== glsA2 Glutaminase 2, Escherichia coli ==

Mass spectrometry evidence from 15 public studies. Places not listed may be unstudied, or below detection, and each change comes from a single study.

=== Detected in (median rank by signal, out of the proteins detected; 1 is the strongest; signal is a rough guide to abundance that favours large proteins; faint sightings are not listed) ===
  cultured cells (Escherichia coli with Escherichia virus T7); #1300 of 2700 (1 study)
  cultured cells; #1300 of 2200 (13 studies, middle half 1300 to 1500)
  biofilm; #1600 of 2400 (1 study)

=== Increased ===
  Escherichia coli K-12 MG1655 cultures; lon E240K suppressor vs rnpA49 parent, both at 40 C: 1.4× (n=2)